PDF2.2 Defensin-like protein 2 in Arabidopsis thaliana [Q39182]

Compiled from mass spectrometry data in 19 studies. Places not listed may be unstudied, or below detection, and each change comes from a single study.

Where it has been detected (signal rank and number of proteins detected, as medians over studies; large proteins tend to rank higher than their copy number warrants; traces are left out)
* cultured cells  no. 950 of 5100 (2 studies, 470 to 1400)
* cell suspension culture  no. 1100 of 4800 (1 study)
* seed  no. 1900 of 7800 (1 study)
* phyllosphere (Methylobacterium extorquens with Arabidopsis thaliana)  no. 980 of 2200 (1 study)
* seedling  no. 2200 of 4600 (7 studies, 220 to 3700)
* root  no. 3000 of 6600 (3 studies, 2600 to 5200)

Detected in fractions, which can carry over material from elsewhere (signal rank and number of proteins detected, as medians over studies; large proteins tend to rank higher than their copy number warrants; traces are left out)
* leaf, membranes  no. 540 of 2600 (1 study)

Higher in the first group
* leaves of hydroponically grown Arabidopsis thaliana plants carrying dexamethasone-inducible Agrobacterium ipt (DEX:IPT) | cold (5 °C, 7 days) at low light vs 20 °C at standard light, both with dexamethasone | 3.3x
* Arabidopsis thaliana Col-0 plants | carbon starvation vs control with carbon | 2.7x (n=4)

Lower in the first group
* leaves of hydroponically grown Arabidopsis thaliana Col-0 wild-type plants | cold (5 °C, 7 days) at low light vs 20 °C at standard light, both with dexamethasone | 2.8x
* leaves of 28-day-old Arabidopsis thaliana plants | pNHP1 line vs wild type | 2.1x (n=3)
* roots of 11-day-old Arabidopsis thaliana seedlings | 10 mM KNO3 vs 1 mM KNO3, in anac mutant | 3.1x (n=3)
* 8-day-old dark-grown seedlings of Arabidopsis thaliana | lon1-1 mutant vs wild type Col-0 | 1.6x (n=3)